CTHT_0024090 (Pre-mRNA-splicing factor RSE1), Chaetomium thermophilum [G0S5A2]

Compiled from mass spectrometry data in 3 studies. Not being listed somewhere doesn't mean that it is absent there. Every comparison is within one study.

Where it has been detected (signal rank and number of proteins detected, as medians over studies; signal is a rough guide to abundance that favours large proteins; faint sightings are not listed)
• mycelium [rank 520 of 3700 (1 study)]
• cultured cells [rank 2100 of 5000 (1 study)]

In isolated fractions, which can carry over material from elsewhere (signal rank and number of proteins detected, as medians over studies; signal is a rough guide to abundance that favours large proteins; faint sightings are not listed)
• cultured cells, high-molecular-weight SEC fractions [rank 460 of 3000 (1 study)]